Title: Neurospora crassa NCU01822 (Vacuolar protein sorting-associated protein 29)

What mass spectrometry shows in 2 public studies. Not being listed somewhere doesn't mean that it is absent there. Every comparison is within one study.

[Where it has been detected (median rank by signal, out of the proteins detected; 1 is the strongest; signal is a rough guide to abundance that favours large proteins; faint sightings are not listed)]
  mycelium; #1700 of 3600 (1 study)
  conidia; #1800 of 3600 (1 study)
  cultured cells; #1800 of 3600 (1 study)